# PF3D7_1015100, CWC16 domain-containing protein, putative in Plasmodium falciparum [Q8IJP4]

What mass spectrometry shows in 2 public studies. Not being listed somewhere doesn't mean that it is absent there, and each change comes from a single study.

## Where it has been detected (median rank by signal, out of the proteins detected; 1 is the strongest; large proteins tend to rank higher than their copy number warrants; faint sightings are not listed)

  gametocytes	rank 2900 of 4700 (1 study)
  asexual blood stage (Plasmodium falciparum with Homo sapiens)	rank 3900 of 5900 (1 study)

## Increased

  Plasmodium falciparum parasites in cultured human red blood cells, whole cell lysate | GID2 knockout vs wild type | 1.7-fold (n=5)